## AVEN (Cell death regulator Aven), Homo sapiens (entries 1 to 172 of 345)

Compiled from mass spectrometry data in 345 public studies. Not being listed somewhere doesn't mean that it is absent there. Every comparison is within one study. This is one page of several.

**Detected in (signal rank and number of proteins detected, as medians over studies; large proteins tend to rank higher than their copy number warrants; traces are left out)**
- endothelial colony forming cells; #300 of 8300 (1 study)
- germinal vesicle oocytes; #1100 of 6000 (1 study)
- aortic smooth muscle cells; #1200 of 5300 (1 study)
- 2-cell embryo; #1300 of 6100 (1 study)
- hESC-derived organoids; #1500 of 7200 (1 study)
- mobilized peripheral blood CD34+ cells; #1700 of 8300 (1 study)
- trophectoderm-like cells; #1800 of 8600 (1 study)
- motor cortex; #1300 of 3000 (1 study)
- bone marrow plasma cells; #1500 of 4400 (2 studies, 1200 to 1900)
- soleus muscle; #1800 of 5800 (1 study)
- foreskin fibroblasts; #2100 of 7200 (1 study)
- placenta barrier model; #2100 of 7000 (1 study)
- head and neck squamous cell carcinoma tumor; #2400 of 9200 (1 study)
- embryoid bodies; #2200 of 7200 (1 study)
- colon organoids; #2100 of 6800 (1 study)
- synovial fibroblasts; #1800 of 4100 (2 studies, 960 to 2600)
- coronary artery endothelial cells; #1900 of 4800 (2 studies, 980 to 2900)
- lymphoma cell lines; #2700 of 9100 (1 study)
- fibroblasts (Homo sapiens with Murine respirovirus); #2500 of 7300 (1 study)
- A549 cells (Homo sapiens with Simian adenovirus Y25 with Severe acute respiratory syndrome coronavirus 2); #2300 of 6400 (1 study)
- OCI-AML3 cells; #2100 of 5100 (2 studies, 980 to 3200)
- RC-K8 cells; #2700 of 7800 (1 study)
- urothelial cells; #2700 of 7500 (1 study)
- cultured breast cell line; #2600 of 6900 (1 study)
- urothelial cells (Homo sapiens with BK polyomavirus); #2700 of 7500 (1 study)
- brain microvascular endothelial cells; #2600 of 6500 (2 studies, 1900 to 3200)
- umbilical vein endothelial cells; #2400 of 5900 (3 studies, 1600 to 2900)
- KM12 cells; #2600 of 6700 (1 study)
- colon; #2500 of 5800 (2 studies, 1700 to 3300)
- myotubes; #2300 of 4800 (1 study)
- AML cells; #2500 of 5700 (2 studies, 770 to 4200)
- SK-BR-3 cells; #2500 of 5700 (2 studies, 2100 to 3000)
- bone marrow mesenchymal stromal cells; #2600 of 5800 (1 study)
- MCF10A cells; #2900 of 7200 (3 studies, 900 to 5000)
- MRC-5 cells (Homo sapiens with Simian adenovirus Y25 with Severe acute respiratory syndrome coronavirus 2); #2600 of 5900 (1 study)
- NB4 cells; #2600 of 6000 (1 study)
- iPSC-derived astrocytes (Homo sapiens with JC polyomavirus); #3000 of 7600 (1 study)
- induced pluripotent stem cells; #3000 of 7800 (8 studies, middle half 2500 to 4200)
- hTERT RPE-1 cells; #3000 of 7800 (2 studies, 2700 to 3300)
- osteoblasts; #2900 of 7100 (1 study)
- prostate tumor orthograft (Homo sapiens with Mus musculus); #1800 of 2700 (1 study)
- kidney endothelial cells; #3300 of 8500 (1 study)
- stem cell-derived islets; #2400 of 4700 (1 study)
- cholangiocytes; #3100 of 7500 (1 study)
- blood outgrowth endothelial cells; #3300 of 8300 (1 study)
- MRC-5 cells; #2800 of 5900 (1 study)
- TIG-3 cells; #3000 of 6700 (1 study)
- LS1034 cells; #3200 of 7900 (1 study)
- fibroblasts; #3000 of 6800 (3 studies, 2400 to 3900)
- brain endothelial cells; #3400 of 8500 (1 study)
- THP-1 macrophages (Homo sapiens with Vaccinia virus); #3100 of 7200 (1 study)
- renal proximal tubular epithelial cells; #3200 of 7500 (1 study)
- skin fibroblasts; #2800 of 5700 (3 studies, 2400 to 3300)
- lung; #3700 of 9800 (2 studies, 2400 to 4900)
- bone marrow mesenchymal stem cells; #3100 of 7100 (1 study)
- TEX cells; #3100 of 6800 (1 study)
- HBEC3-KT cells; #2600 of 4600 (1 study)
- renal proximal tubular epithelial cells (Homo sapiens with BK polyomavirus); #3300 of 7500 (1 study)
- A549-hACE2 cells (Homo sapiens with Severe acute respiratory syndrome coronavirus 2); #3200 of 6700 (1 study)
- colon goblet cells; #3200 of 6800 (1 study)
- A549-hACE2 cells; #3200 of 6700 (1 study)
- RKO cells; #3100 of 6500 (2 studies, 2900 to 3400)
- Mono-Mac-6 cells; #3000 of 6000 (1 study)
- glioblastoma cells; #3600 of 8700 (2 studies, 3000 to 4200)
- KBM-7 cells; #3400 of 7500 (1 study)
- BeWo b30 cells; #2500 of 4000 (1 study)
- HFFF-TERT fibroblasts (Homo sapiens with human cytomegalovirus); #3000 of 5800 (1 study)
- mammary xenograft tumor (Homo sapiens with Mus musculus); #3500 of 8100 (1 study)
- OPM-2 cells; #3500 of 8100 (1 study)
- patient-derived tumoroids; #3200 of 6600 (1 study)
- HUVEC; #3600 of 8500 (3 studies, 1800 to 4800)
- MEL202 R625G-DEG cells; #3500 of 7900 (1 study)
- lung endothelial cells; #3600 of 8500 (1 study)
- lentoid bodies; #3700 of 8700 (1 study)
- U937 cells; #3000 of 5800 (5 studies, 1500 to 3300)
- THP-1 macrophages; #3200 of 6300 (2 studies, 2900 to 3400)
- mesenchymal stem cells; #3300 of 6900 (2 studies, 3000 to 3600)
- granulosa cells; #3000 of 5700 (1 study)
- A549 cells (Homo sapiens with Severe acute respiratory syndrome coronavirus 2); #3100 of 6000 (2 studies, 2000 to 4200)
- neural stem cells; #3700 of 8400 (2 studies, 3600 to 3700)
- VL-17A cells; #3100 of 6100 (1 study)
- HT-1080 cells; #3600 of 8200 (3 studies, 3400 to 5300)
- GP2d cells; #3200 of 6200 (1 study)
- colorectal tumor; #3600 of 8000 (2 studies, 3000 to 4200)
- kidney tubular epithelial cells; #3900 of 9200 (1 study)
- cancer-associated fibroblasts; #3200 of 6400 (1 study)
- NCI-H929 cells; #3700 of 8500 (1 study)
- liver endothelial cells; #3700 of 8400 (1 study)
- osteosarcoma cells; #3400 of 7100 (1 study)
- JJN-3 cells; #3800 of 8400 (1 study)
- peripheral blood leukocytes; #2600 of 4100 (1 study)
- A549 cells; #3500 of 7500 (12 studies, middle half 2500 to 4200)
- endothelial cells; #2700 of 4300 (1 study)
- mesangial cells; #3400 of 6800 (1 study)
- aortic endothelial cells; #3800 of 8600 (1 study)
- coronary artery smooth muscle cells; #2500 of 3800 (1 study)
- SW480 and SW620 cells; #2500 of 3700 (1 study)
- pericytes (Homo sapiens with Severe acute respiratory syndrome coronavirus 2); #3300 of 6500 (1 study)
- iPSC-derived microglia; #3300 of 6500 (1 study)
- cardiac endothelial cells; #3800 of 8400 (1 study)
- OVCAR-8 cells; #3300 of 6300 (2 studies, 2600 to 4100)
- VCaP cells; #3500 of 7100 (1 study)
- Panc 10.05 cells; #3100 of 5500 (1 study)
- KG-1 cells; #3300 of 6000 (1 study)
- dental pulp stem cells; #2800 of 4400 (1 study)
- K029A cells; #3400 of 6600 (1 study)
- HFFF-TERT fibroblasts (Homo sapiens with Human betaherpesvirus 5); #3500 of 7000 (2 studies, 2900 to 4200)
- U1 cells (Homo sapiens with Human immunodeficiency virus 1); #3400 of 6400 (1 study)
- dermal fibroblasts; #3200 of 5700 (3 studies, 2700 to 3600)
- BJ-5ta cells; #3400 of 6400 (1 study)
- A549 cells (Homo sapiens with Human adenovirus C serotype 5); #3200 of 5600 (1 study)
- THP-1 cells; #3400 of 6400 (3 studies, 3000 to 4100)
- MM.1S cells; #3400 of 6400 (6 studies, 2200 to 3700)
- A-498 cells; #3700 of 7400 (1 study)
- dermal lymphatic endothelial cells; #3000 of 4600 (1 study)
- AMO-1 cells; #3100 of 5300 (1 study)
- giant cell tumor of bone cells; #3600 of 7000 (1 study)
- A549-ACE2 cells (Homo sapiens with Severe acute respiratory syndrome-related coronavirus); #3000 of 4800 (1 study)
- pericytes (Homo sapiens with Human immunodeficiency virus 1 with Severe acute respiratory syndrome coronavirus 2); #3500 of 6500 (1 study)
- NB1 cells; #4000 of 8300 (2 studies, 3400 to 4600)
- leukemic stem/progenitor cells; #3900 of 7800 (1 study)
- RPMI-8226 cells; #3400 of 6200 (2 studies, 2800 to 4000)
- OCI-AML2 cells; #3400 of 6100 (1 study)
- midbrain organoids; #3500 of 6300 (1 study)
- 1321N1 cells; #4600 of 11000 (1 study)
- LP-1 cells; #4000 of 8100 (1 study)
- QBI-293 cells; #3700 of 7000 (1 study)
- A549-ACE2 cells (Homo sapiens with Severe acute respiratory syndrome coronavirus 2); #3300 of 5500 (2 studies, 3000 to 3600)
- HAP1 cells; #4000 of 8100 (4 studies, 2900 to 4300)
- iPSC-derived cardiomyocytes; #4200 of 8800 (2 studies, 3900 to 4400)
- lung tumor; #3700 of 6800 (2 studies, 3400 to 3900)
- HT-29 cells; #4200 of 9100 (3 studies, 2400 to 4500)
- A375 cells; #4000 of 8000 (4 studies, 1000 to 4300)
- T47D cells; #3300 of 5600 (1 study)
- LNCaP cells; #3700 of 6700 (3 studies, 3600 to 4300)
- MM6 cells; #3400 of 5900 (1 study)
- KG-1a cells; #3500 of 6000 (1 study)
- HEK293 cells; #3900 of 7700 (17 studies, middle half 3300 to 4800)
- ML-2 cells; #3400 of 5800 (1 study)
- 22Rv1 cells; #3500 of 6100 (2 studies, 2100 to 4900)
- NCI-H1568 cells; #3800 of 7200 (1 study)
- SIG-M5 cells; #3500 of 5800 (1 study)
- NIH:OVCAR-3 cells; #3200 of 4900 (1 study)
- cardiac organoids; #3700 of 6600 (1 study)
- HepG2 cells; #4100 of 8000 (10 studies, middle half 3400 to 4500)
- EOL-1 cells; #3500 of 5900 (1 study)
- MOLM-13 cells; #4000 of 7600 (2 studies, 3700 to 4300)
- SD-1 cells; #3500 of 5700 (1 study)
- iPSC-derived midbrain progenitor cells; #3800 of 6700 (1 study)
- prostate cancer cells; #4500 of 9600 (1 study)
- EA.hy926 cells; #4100 of 7900 (2 studies, 3800 to 4400)
- THP-1 cells (Homo sapiens with Semliki Forest virus); #3300 of 4900 (1 study)
- ME-1 cells; #3500 of 5800 (1 study)
- colorectal cancer organoids; #3700 of 6200 (1 study)
- ES-2 cells; #3200 of 4800 (1 study)
- MOLT-4 cells; #3500 of 5600 (2 studies, 3000 to 4000)
- Burkitt lymphoma tumor; #3300 of 4900 (1 study)
- CD34+ hematopoietic stem/progenitor cells; #4000 of 7000 (1 study)
- MDA-MB-468 cells; #4300 of 8200 (2 studies, 3100 to 5500)
- BT-474 cells; #4200 of 7700 (2 studies, 3600 to 4800)
- SW1990 cells; #4000 of 7000 (1 study)
- A549-ACE2 cells; #3800 of 6300 (1 study)
- neural progenitor cells; #4100 of 7500 (2 studies, 3300 to 5000)
- PC-3 cells; #4200 of 7500 (4 studies, 2600 to 5100)
- cerebral organoids; #4000 of 6800 (3 studies, 3500 to 5000)
- MEG-01 cells; #4100 of 7400 (1 study)
- colon cancer cells; #3800 of 6100 (1 study)
- induced neurons; #4200 of 7600 (3 studies, 3700 to 5300)
- LNCaP AI cells; #4000 of 6700 (1 study)
- skeletal muscle; #3500 of 5100 (1 study)
- Jurkat cells; #4200 of 7500 (9 studies, middle half 3900 to 4300)
- UM-UC-3 cells; #3500 of 5200 (1 study)